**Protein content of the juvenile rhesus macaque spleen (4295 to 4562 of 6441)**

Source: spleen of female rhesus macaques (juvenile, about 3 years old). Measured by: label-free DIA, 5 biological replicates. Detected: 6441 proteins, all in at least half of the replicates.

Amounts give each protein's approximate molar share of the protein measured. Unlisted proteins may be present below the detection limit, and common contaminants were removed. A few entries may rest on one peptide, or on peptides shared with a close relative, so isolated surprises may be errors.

Cadherin 3 (CDH3) [F6RPA3]: 5.8 ppm; Sushi domain-containing protein (EGK_01828) [G7MF05]: 5.8 ppm; Dynein axonemal assembly factor 10 (DNAAF10) [H9EU79]: 5.8 ppm; Exosome complex component RRP45 (EXOSC9) [F6XRD0]: 5.8 ppm; F7B1A3: 5.8 ppm; F7HC82: 5.8 ppm; Tyrosine-protein kinase (ABL1) [F7EH78]: 5.8 ppm; WD repeat and FYVE domain-containing protein 1 (WDFY1) [G7N920]: 5.8 ppm; Exocyst complex component 3-like protein 4 (EGK_18573) [G7MWG6]: 5.8 ppm; A0A1D5QVV4: 5.8 ppm; Structural maintenance of chromosomes protein (EGK_07479) [G7NEW2]: 5.8 ppm; E3 ubiquitin-protein ligase RNF25 (EGK_04800) [G7N8X7]: 5.8 ppm; Protein S100-A13 (S100A13) [G7MDR8]: 5.8 ppm; DNA ligase (LIG4) [F7DY21]: 5.7 ppm; Thioredoxin, mitochondrial (TXN2) [G7N3Q8]: 5.7 ppm; Signal transducing adapter molecule 1 (STAM) [G7N1N9]: 5.7 ppm; BRCA2 and CDKN1A interacting protein (BCCIP) [F6UR50]: 5.7 ppm.
F6PP78: 5.7 ppm; Splicing factor 1 (SF1) [F6Z6Z8]: 5.7 ppm, detected in 4 of 5; Ubiquitin-protein ligase E3A (UBE3A) [A0A1D5QFU7]: 5.7 ppm; Mimitin, mitochondrial (NDUFAF2) [G7MTT6]: 5.7 ppm, detected in 4 of 5; A0A1D5QIY5: 5.7 ppm; A0A1D5Q6B0: 5.7 ppm; Nucleoporin SEH1 (SEH1L) [H9ESR2]: 5.7 ppm; ADP-ribosylation factor-like protein 6-interacting protein 6 (ARL6IP6) [F7EB25]: 5.7 ppm; Peptidyl-prolyl cis-trans isomerase (EGK_10076) [G7NKY1]: 5.7 ppm; E74 like ETS transcription factor 1 (ELF1) [F7B6D9]: 5.7 ppm; AU RNA binding methylglutaconyl-CoA hydratase (AUH) [F7APJ9]: 5.7 ppm; Ubiquitin-like modifier-activating enzyme 7 (UBA7) [H9YUC3]: 5.7 ppm; Cytochrome c oxidase assembly factor 7 (C1orf163) [G7MH09]: 5.7 ppm, detected in 4 of 5; A0A1D5QV99: 5.7 ppm; F6QUD5: 5.7 ppm, detected in 4 of 5; T-cell antigen CD7 (EGK_09126) [G7NHH7]: 5.7 ppm; Ras GTPase-activating protein 2 (RASA2) [F6X9K0]: 5.7 ppm.
Serine/threonine/tyrosine interacting like 1 (STYXL1) [A0A1D5QCI8]: 5.7 ppm; arylamine N-acetyltransferase (NAT1) [A0A218KU48]: 5.7 ppm; Interferon-induced transmembrane protein 3 (F6ZD87): 5.7 ppm; Dystrobrevin (DTNA) [A0A1D5Q0U9]: 5.7 ppm; Antithrombin-III (SERPINC1) [A0N066]: 5.7 ppm; A0A1D5QC18: 5.7 ppm; RFX-type winged-helix domain-containing protein (EGK_01260) [G7MDK5]: 5.7 ppm; Transmembrane protein 70 (TMEM70) [F6VNP9]: 5.7 ppm; hypoxia-inducible factor-proline dioxygenase (EGLN1) [I2CX88]: 5.7 ppm; Heat shock 70 kDa protein 1A/1B (HSPA1A) [H9F6A4]: 5.7 ppm; Thioredoxin-related transmembrane protein 2 (TMX2) [A0A1D5Q7I0]: 5.7 ppm; MLLT1 super elongation complex subunit (MLLT1) [A0A1D5RH90]: 5.7 ppm; A0A1D5QRB7: 5.7 ppm; A0A1D5QCL9: 5.7 ppm; Structural maintenance of chromosomes protein 5 (SMC5) [F7HRW6]: 5.7 ppm; Acyl-coenzyme A thioesterase 8 (ACOT8) [F7G1E9]: 5.7 ppm; Autophagy protein 5 (ATG5) [F7CGZ3]: 5.7 ppm.
Ashwin (C13H2orf49) [F6V435]: 5.7 ppm; diphthine methyl ester synthase (DPH5) [F6S1G5]: 5.7 ppm; Serine/threonine-protein kinase MRCK beta (CDC42BPB) [H9EPJ0]: 5.7 ppm; Ras association (RalGDS/AF-6) and pleckstrin homology domains 1 (RAPH1) [F6YUZ0]: 5.7 ppm; Mitochondrial Rho GTPase (RHOT2) [F6RI93]: 5.7 ppm; Rho guanine nucleotide exchange factor 18 isoform b (ARHGEF18) [H9F3R2]: 5.7 ppm; E3 ubiquitin-protein ligase RBBP6 (RBBP6) [F7AM24]: 5.7 ppm; Presequence protease, mitochondrial (PITRM1) [H9F6Q1]: 5.7 ppm; Apolipoprotein A-IV (EGK_06926) [G7NC44]: 5.7 ppm; Cyclin-dependent kinase 12 (CDK12) [H9F064]: 5.7 ppm; Terpene cyclase/mutase family member (LSS) [I2CTH0]: 5.7 ppm; SEC14 like lipid binding 2 (SEC14L2) [F6Z3F4]: 5.6 ppm; General transcription factor 3C polypeptide 2 (EGK_05163) [G7N9N8]: 5.6 ppm; Discs large MAGUK scaffold protein 3 (DLG3) [F6SE42]: 5.6 ppm; A0A1D5R2U1: 5.6 ppm; Macrophage scavenger receptor 1 (MSR1) [F6Q3T3]: 5.6 ppm; Immunglobulin light chain variable region (A0A0H4LVG0): 5.6 ppm.
Ig-like domain-containing protein (EGK_02838) [G7N3C7]: 5.6 ppm, detected in 4 of 5; glutamate carboxypeptidase II (FOLH1B) [F7FA05]: 5.6 ppm; A0A1D5R428: 5.6 ppm; Exophilin 5 (EXPH5) [F6R301]: 5.6 ppm; Sorting nexin-15 (SNX15) [F7DG00]: 5.6 ppm; Nibrin (NBN) [F7GAU2]: 5.6 ppm; Src kinase-associated phosphoprotein 1 (SKAP1) [G7NHC4]: 5.6 ppm; Potassium voltage-gated channel subfamily H member 1 (KCNH1) [F7GL26]: 5.6 ppm, detected in 4 of 5; Ubiquinone biosynthesis protein COQ4 homolog, mitochondrial (COQ4) [H9Z9L5]: 5.6 ppm, detected in 3 of 5; F7HMJ1: 5.6 ppm; Vacuolar fusion protein CCZ1 homolog-like (C7orf28B) [H9FVN6]: 5.6 ppm; F6WM46: 5.6 ppm; 3-methyl-2-oxobutanoate dehydrogenase (2-methylpropanoyl-transferring) (BCKDHB) [F6QJG4]: 5.6 ppm; Oxidation resistance protein 1 (OXR1) [I2CUP9]: 5.6 ppm; Cytochrome c oxidase assembly protein COX19 (COX19) [F7EQM3]: 5.6 ppm; Cell division cycle 16 (CDC16) [F6SWK5]: 5.6 ppm; Tetratricopeptide repeat domain 7A (TTC7A) [A0A1D5QV57]: 5.6 ppm.
L-methionine (R)-S-oxide reductase (MSRB3) [F6TC38]: 5.6 ppm; Arachidonate--CoA ligase (SLC27A1) [F7HJF3]: 5.6 ppm; Transcription initiation factor TFIID subunit 6 (TAF6) [G7MNT3]: 5.6 ppm; Importin 9 (IPO9) [F6TZU5]: 5.6 ppm; F6YLF6: 5.6 ppm; Multiple coagulation factor deficiency 2, ER cargo receptor complex subunit (MCFD2) [A0A1D5QCQ7]: 5.6 ppm; Dedicator of cytokinesis protein 8 (EGK_07752) [G7NG93]: 5.6 ppm; BUD13 homolog (BUD13) [F7GLI4]: 5.6 ppm; Torsin A interacting protein 2 (TOR1AIP2) [F7CN23]: 5.6 ppm; F6U181: 5.6 ppm; Armadillo repeat containing X-linked 1 (ARMCX1) [F7HDD4]: 5.6 ppm; F6Q6K2: 5.6 ppm; Transcription factor EB (TFEB) [F6WCA4]: 5.6 ppm; ArfGAP with SH3 domain, ankyrin repeat and PH domain 2 (ASAP2) [A0A1D5Q7M9]: 5.6 ppm; T-cell surface antigen CD2 (CD2) [F7DS86]: 5.6 ppm; Dysferlin (DYSF) [I0FHH6]: 5.6 ppm; Neurobeachin-like protein 2 (NBEAL2) [H9Z6V5]: 5.6 ppm.
A0A1D5QDD6: 5.6 ppm; Threonine synthase-like 1 (THNSL1) [F7H191]: 5.5 ppm; A0A1D5RCY5: 5.5 ppm; General transcription factor 3C polypeptide 3 isoform 1 (GTF3C3) [F7F8I5]: 5.5 ppm; Glucose 1,6-bisphosphate synthase (PGM2L1) [H9ET98]: 5.5 ppm; Fibroleukin (FGL2) [F7HKS2]: 5.5 ppm; F7FC03: 5.5 ppm, detected in 4 of 5; Deoxycytidylate deaminase (DCTD) [A0A1D5R474]: 5.5 ppm; Symplekin (SYMPK) [I0FJW9]: 5.5 ppm; SPATS2-like protein isoform a (SPATS2L) [A0A1D5Q2L8]: 5.5 ppm, detected in 4 of 5; Condensin complex subunit 1 (NCAPD2) [F6ZY62]: 5.5 ppm; Protein CASP (CUX1) [H9F9N5]: 5.5 ppm; RNA polymerase-associated protein LEO1 (EGK_17499) [G7MXB7]: 5.5 ppm; Glucocorticoid modulatory element-binding protein 1 isoform 1 (GMEB1) [G7MI05]: 5.5 ppm; NUBP iron-sulfur cluster assembly factor 2, cytosolic (NUBP2) [A0A1D5RG49]: 5.5 ppm; Threonine--tRNA ligase, mitochondrial (TARS2) [H9EWD7]: 5.5 ppm; ETS proto-onco 1, transcription factor (ETS1) [F6PU72]: 5.5 ppm.
Thymocyte selection associated family member 2 (THEMIS2) [F7EYF7]: 5.5 ppm; Pogo transposable element with ZNF domain (POGZ) [A0A1D5QVH4]: 5.5 ppm; Versican core protein (VCAN) [F7C5R1]: 5.5 ppm; Geranylgeranyl transferase type II subunit beta (RABGGTB) [A0A1D5QBT0]: 5.5 ppm; Nuclear envelope pore membrane protein POM 121C (EGK_13589) [G7MNZ4]: 5.5 ppm; Rabenosyn, RAB effector (EGK_03995) [G7N7T7]: 5.5 ppm; Exocyst complex component 5 (EXOC5) [A0A1D5RH76]: 5.5 ppm; Proto-oncogene vav (VAV3) [F7BD31]: 5.5 ppm, detected in 4 of 5; Single-strand selective monofunctional uracil DNA glycosylase (SMUG1) [F6PUL5]: 5.5 ppm; Tetraspanin-9 (TSPAN9) [A0A1D5R977]: 5.5 ppm; USP6 N-terminal like (USP6NL) [A0A1D5R538]: 5.5 ppm; A0A1D5Q8E6: 5.5 ppm; Protein phosphatase 1 regulatory subunit 21 (EGK_05315) [G7NA15]: 5.5 ppm; F6WCD0: 5.5 ppm; Galectin (LGALS8) [F6UKX3]: 5.5 ppm; F6W9R6: 5.5 ppm; Mesoderm induction early response protein 1 (MIER1) [A0A1D5QW36]: 5.5 ppm.
A0A1D5Q0B6: 5.5 ppm; Torsin-4A (TOR4A) [F7C872]: 5.5 ppm; Metalloproteinase inhibitor 1 (TIMP1) [H9FZ30]: 5.5 ppm; Mediator of DNA damage checkpoint protein 1 (EGK_14680) [G7MRG1]: 5.5 ppm; DNA-directed RNA polymerase II subunit GRINL1A (POLR2M) [F7DXR1]: 5.5 ppm, detected in 4 of 5; Activating signal cointegrator 1 complex subunit 3 (ASCC3) [F6X804]: 5.5 ppm; Coiled-coil and C2 domain-containing protein 1B (EGK_00765) [G7MH04]: 5.5 ppm; 5'-(N(7)-methylguanosine 5'-triphospho)-[mRNA] hydrolase (DCP1B) [F7GS64]: 5.5 ppm; Protein-L-isoaspartate O-methyltransferase domain-containing protein 1 (PCMTD1) [F7EGP9]: 5.5 ppm; A0A1D5QAY6: 5.5 ppm; A0A1D5QYA0: 5.5 ppm; Beta-1,4-galactosyltransferase (B4GALT1) [F6WPI5]: 5.5 ppm; Frizzled class receptor 8 (FZD8) [F7G2Z5]: 5.5 ppm, detected in 4 of 5; Tetraspanin (CD63) [F6XET9]: 5.5 ppm; F6VTE1: 5.5 ppm; Sin3 histone deacetylase corepressor complex component SDS3 (EGK_04243) [G7N5S2]: 5.5 ppm; F6TB74: 5.5 ppm.
COMM domain containing 9 (COMMD9) [A0A1D5QYI2]: 5.5 ppm; ATPase family AAA domain containing 2B (ATAD2B) [F7H0N5]: 5.4 ppm; A0A1D5RK01: 5.4 ppm; Ig-like domain-containing protein (A0A1D5Q6P8): 5.4 ppm; Myeloid leukemia factor 2 (MLF2) [A0A1D5RFS9]: 5.4 ppm; Oxygen-regulated protein 1 (LOC696443) [A0A1D5QHU7]: 5.4 ppm, detected in 4 of 5; Telomerase-binding protein EST1A (SMG6) [F7FDL6]: 5.4 ppm, detected in 4 of 5; Nuclear factor 1 (NFIX) [I0FJQ5]: 5.4 ppm; TBC1 domain family member 15 (TBC1D15) [A0A1D5QL52]: 5.4 ppm; Voltage-gated hydrogen channel 1 (HVCN1) [A0A1D5RHL6]: 5.4 ppm; Transmembrane protein 106B (TMEM106B) [A0A1D5Q515]: 5.4 ppm; F7HTW4: 5.4 ppm; Phosphoinositide 3-kinase regulatory subunit 4 (EGK_12111) [G7MJS7]: 5.4 ppm; AT-rich interaction domain 1A (ARID1A) [F7DX53]: 5.4 ppm; O-phosphoseryl-tRNA(Sec) selenium transferase (SEPSECS) [F7G5F9]: 5.4 ppm; Hemicentin-1 (HMCN1) [F7BH35]: 5.4 ppm; pre-mRNA 3' end processing protein WDR33 (WDR33) [F6SBK9]: 5.4 ppm.
Phospholipase A2 (PLA2G4A) [F7EEZ1]: 5.4 ppm; tRNA (guanine(37)-N1)-methyltransferase (TRMT5) [A0A1I7Q472]: 5.4 ppm, detected in 4 of 5; Ras association domain-containing protein 5 (RASSF5) [F7HC94]: 5.4 ppm; UDP-N-acetylglucosamine transferase subunit ALG13 (ALG13) [F7CXN6]: 5.4 ppm; A0A1D5Q3F5: 5.4 ppm, detected in 4 of 5; vitamin-K-epoxide reductase (warfarin-sensitive) (VKORC1L1) [A0A1D5Q1P1]: 5.4 ppm; WD repeat-containing protein 70 (WDR70) [F7B6T8]: 5.4 ppm; Dynamin-binding protein (DNMBP) [A0A1D5QJ93]: 5.4 ppm; F7G3M3: 5.4 ppm; NDUFA4 mitochondrial complex associated like 2 (NDUFA4L2) [F7H7R8]: 5.4 ppm; COMM domain containing 7 (COMMD7) [F7BFG0]: 5.4 ppm; Complement factor D (CFD) [F6YBP7]: 5.4 ppm; SLAIN motif family member 2 (SLAIN2) [H9YXL5]: 5.4 ppm; F7HPS9: 5.4 ppm; F7ERK5: 5.4 ppm; Xaa-Arg dipeptidase (PM20D2) [F6TN77]: 5.4 ppm; ADP-ribosylation factor GTPase-activating protein 3 (ARFGAP3) [A0A1D5RA25]: 5.4 ppm.
Protein FAM76B (FAM76B) [F6WCW5]: 5.4 ppm; Small ribosomal subunit protein bS6m (MRPS6) [H9FYL5]: 5.4 ppm; WASH complex subunit 4 (WASHC4) [F6YM62]: 5.4 ppm; DNA methyltransferase 1-associated protein 1 (DMAP1) [F6PT73]: 5.4 ppm; F7H3C6: 5.4 ppm, detected in 4 of 5; Thioredoxin domain-containing protein 9 (TXNDC9) [F6YEB0]: 5.4 ppm; E3 ubiquitin protein ligase (RNF40) [F7HL62]: 5.4 ppm; Tumor susceptibility 101 (TSG101) [F7GPU5]: 5.4 ppm; Zinc finger and SCAN domain containing 18 (ZSCAN18) [F7B3F1]: 5.4 ppm; Semaphorin-4B (SEMA4B) [F7HP57]: 5.4 ppm; Golgin subfamily A member 5 (GOLGA5) [F6U7C5]: 5.4 ppm; E1A-binding protein p400 (EP400) [F7F7Z2]: 5.3 ppm; Thymosin beta (TMSB10) [F7F536]: 5.3 ppm; Vesicle transport through interaction with t-SNAREs homolog 1A (VTI1A) [G7N154]: 5.3 ppm; A0A1D5Q7F3: 5.3 ppm; A0A1D5Q9D8: 5.3 ppm, detected in 3 of 5; A0A1D5QV17: 5.3 ppm.
palmitoyl-CoA hydrolase (ACOT7) [A0A1D5QII6]: 5.3 ppm; Complement C5 (C5) [F7GHV1]: 5.3 ppm; UBX domain-containing protein 6 (UBXN6) [F6VEF6]: 5.3 ppm; Stromal interaction molecule 2 (STIM2) [A0A1D5QN24]: 5.3 ppm; Myocardin related transcription factor B (MRTFB) [F7H4J5]: 5.3 ppm; WW domain-containing adapter protein with coiled-coil (WAC) [H9FVF8]: 5.3 ppm; Rho GTPase-activating protein 24 (ARHGAP24) [F6UV94]: 5.3 ppm; E3 ubiquitin-protein ligase (UBR3) [F7GM61]: 5.3 ppm, detected in 4 of 5; NME/NM23 family member 7 (NME7) [A0A1D5Q4C4]: 5.3 ppm; MAGE family member D2 (MAGED2) [F7E9N0]: 5.3 ppm; Coiled-coil domain-containing protein 88B (CCDC88B) [A0A1D5QBD2]: 5.3 ppm; A0A1D5Q699: 5.3 ppm; Solute carrier family 41 member (SLC41A3) [F7H8V4]: 5.3 ppm; Vanin 2 (VNN2) [F6WUW1]: 5.3 ppm; F7C5U8: 5.3 ppm; non-specific serine/threonine protein kinase (CSNK1E) [F6R2T7]: 5.3 ppm; Large ribosomal subunit protein uL13m (MRPL13) [F7HQC8]: 5.3 ppm.
E3 ubiquitin-protein ligase PPP1R11 (EGK_14658) [G7MRE2]: 5.3 ppm; Sortilin (SORT1) [F6VLF7]: 5.3 ppm; F7FQQ0: 5.3 ppm; Disco interacting A (DIP2A) [F7API0]: 5.3 ppm; Mitochondrial glutamate carrier 1 (EGK_05830) [G7NBE0]: 5.3 ppm; F7G7E5: 5.3 ppm; RUNX family transcription factor 2 (RUNX2) [A0A1D5Q5Q6]: 5.3 ppm; Coagulation factor XI (F11) [F6PJ95]: 5.3 ppm; Arachidonate--CoA ligase (SLC27A4) [G7NFS5]: 5.3 ppm; Phospholipid scramblase (PLSCR3) [F6U2A9]: 5.3 ppm; F7HMG3: 5.3 ppm; Rab3 GTPase-activating protein catalytic subunit (RAB3GAP1) [F7G2M3]: 5.3 ppm; F6VDM0: 5.3 ppm; EEF1A lysine methyltransferase 1 (EEF1AKMT1) [G7NJQ2]: 5.3 ppm; Ral guanine nucleotide dissociation stimulator-like 2 (EGK_14782) [G7MRQ1]: 5.3 ppm; protein-tyrosine-phosphatase (PTP4A2) [H9EN41]: 5.3 ppm; Conserved oligomeric Golgi complex subunit 4 (COG4) [H9ESY2]: 5.3 ppm.
Caspase recruitment domain-containing protein 8 (LOC718594) [A0A1D5Q3L2]: 5.3 ppm; Alanyl-tRNA editing protein Aarsd1 (PTGES3L) [F6PQH0]: 5.3 ppm; SLIT-ROBO Rho GTPase-activating protein 2 (SRGAP2) [F7GM63]: 5.3 ppm; Melanoma inhibitory activity protein 2 (MIA2) [F7DDH4]: 5.3 ppm; Ficolin-3 isoform 1 (FCN3) [G7MHY4]: 5.3 ppm; OTU deubiquitinase with linear linkage specificity like (OTULINL) [F6VX07]: 5.3 ppm; E3 ubiquitin-protein ligase UHRF (UHRF2) [H9ET07]: 5.3 ppm; Large ribosomal subunit protein uL18m (MRPL18) [F7DDE3]: 5.3 ppm; Scinderin (SCIN) [F6T8Z7]: 5.3 ppm; Guanylate binding protein 3 (LOC694538) [F7A8B5]: 5.2 ppm; Superkiller complex protein 2 (SKIC2) [A0A1D5Q9D5]: 5.2 ppm; A0A1D5QAQ5: 5.2 ppm; Latent-transforming growth factor beta-binding protein 1 (LTBP1) [F7EB76]: 5.2 ppm; E3 ubiquitin-protein ligase AMFR (AMFR) [H9FSX0]: 5.2 ppm; Probable ATP-dependent RNA helicase DHX35 (FAM83D) [A0A1D5RKV5]: 5.2 ppm, detected in 4 of 5; Mitogen-activated protein kinase kinase kinase kinase (MAP4K3) [A0A1D5RJ28]: 5.2 ppm, detected in 3 of 5; A0A1D5QA49: 5.2 ppm.
Vacuolar protein-sorting-associated protein 25 (VPS25) [F6UGE3]: 5.2 ppm; A0A1D5QQV1: 5.2 ppm; Dedicator of cytokinesis 9 (DOCK9) [A0A1D5QQQ3]: 5.2 ppm; A0A1D5R7Q3: 5.2 ppm; Leucine rich repeats and calponin homology domain containing 3 (LRCH3) [H9H584]: 5.2 ppm; NEDD4-binding protein 1 (N4BP1) [F6Y4N0]: 5.2 ppm; GRIP and coiled-coil domain containing 2 (GCC2) [F6UF21]: 5.2 ppm; Transcription factor JunD (JUND) [A0A1D5R6J9]: 5.2 ppm; Lipid droplet-regulating VLDL assembly factor AUP1 (EGK_05476) [G7NAF0]: 5.2 ppm; Transmembrane p24 trafficking protein 1 (TMED1) [F7GWE0]: 5.2 ppm; Syntaxin-17 (STX17) [F6VSJ7]: 5.2 ppm, detected in 3 of 5; Immunoglobulin domain-containing protein (LOC696069) [A0A1D5RF70]: 5.2 ppm, detected in 4 of 5; Probable ATP-dependent RNA helicase DDX56 (A0A1D5QAL8): 5.2 ppm.